Sus scrofa TES – Testin

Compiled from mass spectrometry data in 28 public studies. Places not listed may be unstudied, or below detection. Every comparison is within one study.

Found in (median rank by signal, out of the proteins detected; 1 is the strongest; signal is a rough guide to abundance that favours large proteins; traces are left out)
- IPEC-J2 cells (Sus scrofa with Salmonella enterica)	no. 210 of 2100 (1 study)
- IPEC-J2 cells	no. 260 of 2000 (1 study)
- pancreatic ductal organoids	no. 560 of 8300 (1 study)
- pancreas	no. 580 of 6500 (2 studies, 260 to 890)
- distal colon	no. 540 of 3200 (1 study)
- lung	no. 500 of 2800 (2 studies, 350 to 650)
- artery	no. 520 of 2100 (1 study)
- WSL-R cells	no. 230 of 390 (1 study)
- peripheral blood mononuclear cells	no. 620 of 2800 (1 study)
- stomach fundus	no. 590 of 2400 (1 study)
- lung lower lobe	no. 730 of 3200 (1 study)
- endometrium	no. 930 of 5100 (1 study)
- ileum	no. 750 of 3300 (1 study)
- blood plasma	no. 420 of 1000 (1 study)
- proximal colon	no. 800 of 3500 (1 study)
- cecum	no. 850 of 3500 (1 study)
- jejunum	no. 850 of 3500 (1 study)
- anterior pituitary cells	no. 1200 of 6400 (1 study)
- stomach pylorus	no. 840 of 3000 (1 study)
- lung upper lobe	no. 890 of 2900 (1 study)
- duodenum	no. 970 of 3500 (1 study)
- lung	no. 1100 of 4200 (2 studies, 900 to 1300)
- adenohypophysis	no. 1000 of 2600 (1 study)
- WSL cells	no. 1200 of 3300 (2 studies, 710 to 1700)
- jejunum	no. 750 of 1300 (1 study)
- granulosa cells	no. 1300 of 3700 (2 studies, 1100 to 1500)
- muscle satellite cells	no. 1100 of 2700 (1 study)
- jejunum (Sus scrofa domesticus with Porcine epidemic diarrhea virus)	no. 780 of 1300 (1 study)
- glomerulus	no. 860 of 1400 (1 study)
- kidney	no. 1600 of 3300 (1 study)
- liver	no. 2400 of 5600 (1 study)
- longissimus dorsi muscle	no. 2900 of 5100 (1 study)
- right ventricle	no. 3300 of 5000 (1 study)
- right atrium	no. 3400 of 5200 (1 study)
- left atrium	no. 3400 of 5200 (1 study)
- left ventricle	no. 3400 of 5000 (1 study)

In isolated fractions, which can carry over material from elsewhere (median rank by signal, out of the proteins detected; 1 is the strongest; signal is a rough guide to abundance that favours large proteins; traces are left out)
- artery, decellularized extracellular matrix	no. 360 of 2400 (1 study)

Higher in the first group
- longissimus dorsi muscle of small-body Lijiang pigs; 6 months vs 0 months old, small-body Lijiang pigs: 1.9x (n=3)

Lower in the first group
- satellite cells isolated from skeletal muscle of 3-day-old pigs and expanded in culture; differentiated vs proliferating, DMD: 1.9x (n=4)